## BioID proximity map of the ARF GAP GIT1 in mouse pancreatic fibroblasts

GIT1, an ARF GTPase-activating protein that scaffolds the exchange factor β-Pix and PAK kinases at adhesions, was fused to the biotin ligase BirA* and expressed in immortalised mouse pancreatic fibroblasts (im-PSC-C2). After adhesion to plastic, cells were labelled with biotin. Streptavidin-captured proteins were compared with those from cells expressing BirA* alone.

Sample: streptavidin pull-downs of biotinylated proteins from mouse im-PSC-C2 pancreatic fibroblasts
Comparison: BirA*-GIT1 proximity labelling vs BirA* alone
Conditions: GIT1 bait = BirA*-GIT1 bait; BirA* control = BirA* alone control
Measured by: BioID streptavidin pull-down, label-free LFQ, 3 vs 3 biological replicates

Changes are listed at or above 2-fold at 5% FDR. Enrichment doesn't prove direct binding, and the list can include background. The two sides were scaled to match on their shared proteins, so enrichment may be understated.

Of 305 proteins tested, 50 were enriched.

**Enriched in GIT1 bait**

| symbol | protein name | fold change | q |
| --- | --- | --- | --- |
| Nck1 | SH2/SH3 adapter protein Nck1 | 280x | 2e-05 |
| Pak2 | Serine/threonine-protein kinase PAK 2 | 68x | 0.0008 |
| Peak1 | Inactive tyrosine-protein kinase PEAK1 | 56x | 0.0003 |
| Scrib | Protein scribble homolog | 30x | 0.002 |
| Pcm1 | Pericentriolar material 1 protein | 16x | 0.0001 |
| Kank2 | KN motif and ankyrin repeat domain-containing protein 2 | 9.7x | 0.0006 |
| Tns3 | Tensin-3 | 9.3x | 0.005 |
| Alms1 | Centrosome-associated protein ALMS1 | 5.9x | 0.003 |
| Hspg2 | Basement membrane-specific heparan sulfate proteoglycan core protein | 4.6x | 0.02 |
| Erc1 | ELKS/Rab6-interacting/CAST family member 1 | 4.4x | 0.0009 |
| Cep170 | Centrosomal protein of 170 kDa | 4.3x | 0.001 |
| Ccdc88a | Girdin | 3.6x | 0.03 |
| Camsap1 | Calmodulin-regulated spectrin-associated protein 1 | 3.5x | 0.02 |
| Crybg3 | Beta/gamma crystallin domain-containing protein 3 | 2.8x | 0.008 |
| Erbin | Erbin | 2.8x | 0.004 |
| Atg2b | Autophagy-related protein 2 homolog B | 2.6x | 0.008 |
| Ctps1 | CTP synthase 1 | 2.4x | 0.004 |
| Pcnt | Pericentrin | 2.4x | 0.02 |
| Lpp | Lipoma-preferred partner homolog | 2.3x | 0.01 |
| Limd1 | LIM domain-containing protein 1 | 2.2x | 0.006 |
| Tjp1 | Tight junction protein 1 | 2.1x | 0.02 |
| Tjp2 | Tight junction protein 2 | 2x | 0.03 |

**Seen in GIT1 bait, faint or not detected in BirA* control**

| gene | protein | replicates detected |
| --- | --- | --- |
| Arhgef7 | Rho guanine nucleotide exchange factor 7 | 3/3 |
| Ptk2 | Focal adhesion kinase 1 | 3/3 |
| Git1 | ARF GTPase-activating protein GIT1 | 3/3 |
| Cep192 | Centrosomal protein 192 | 3/3 |
| Phldb1 | Pleckstrin homology-like domain family B member 1 | 3/3 |
| Ppfia1 | Ppfia1 protein | 3/3 |
| Ptpn12 | Tyrosine-protein phosphatase non-receptor type 12 | 3/3 |
| Ecd | Protein ecdysoneless homolog | 3/3 |
| Nacc1 | Nucleus accumbens-associated protein 1 | 3/3 |
| Phldb2 | Pleckstrin homology-like domain family B member 2 | 3/3 |
| Nck2 | Cytoplasmic protein NCK2 | 3/3 |
| Tns1 | Tensin-1 | 3/3 |
| Pak1 | Serine/threonine-protein kinase PAK 1 | 3/3 |
| Ppp2r3a | 3222402P14Rik protein | 3/3 |
| Sipa1l1 | Signal-induced proliferation-associated 1-like protein 1 | 3/3 |
| Apc | Adenomatous polyposis coli protein | 3/3 |
| Git2 | ARF GTPase-activating protein GIT2 | 3/3 |
| Anks1a | Ankyrin repeat and SAM domain-containing protein 1A | 3/3 |
| Ralgapa1 | Ral GTPase-activating protein subunit alpha-1 | 3/3 |
| Gak | Cyclin-G-associated kinase | 3/3 |
| Dlg5 | Disks large homolog 5 | 3/3 |
| Akap9 | A-kinase anchor protein 9 | 3/3 |
| Prag1 | Inactive tyrosine-protein kinase PRAG1 | 3/3 |
| Ncoa7 | Nuclear receptor coactivator 7 | 3/3 |
| Cep152 | Centrosomal protein of 152 kDa | 3/3 |
| Dok1 | Docking protein 1 | 3/3 |
| Rc3h2 | Roquin-2 | 3/3 |
| Kntc1 | Kinetochore-associated protein 1 | 3/3 |

β-Pix (Arhgef7), PAK1, PAK2 and the adaptors NCK1 and NCK2 are among the top hits, which is the established GIT–PIX–PAK signalling module. A group of centrosomal proteins (PCM1, CEP170, CEP192, pericentrin, ALMS1) is also enriched, in line with the known presence of GIT1 at the centrosome. Focal adhesion proteins such as FAK and tensin-1, and the GIT1 partner liprin-α1 (Ppfia1), are also detected only with the bait.